Rattus norvegicus Unc5d (Netrin receptor UNC5) [A0A0G2KA37]

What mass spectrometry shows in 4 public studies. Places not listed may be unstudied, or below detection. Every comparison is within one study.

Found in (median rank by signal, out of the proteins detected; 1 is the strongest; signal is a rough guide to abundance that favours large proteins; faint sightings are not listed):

  neurointermediate lobe of pituitary: rank 4300 of 7300 (2 studies, 4300 to 4400)
  frontal cortex: rank 4400 of 6700 (1 study)

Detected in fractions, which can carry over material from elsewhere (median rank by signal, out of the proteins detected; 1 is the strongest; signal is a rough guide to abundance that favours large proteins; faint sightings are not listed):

  cortical neurons, cell surface: rank 200 of 830 (1 study)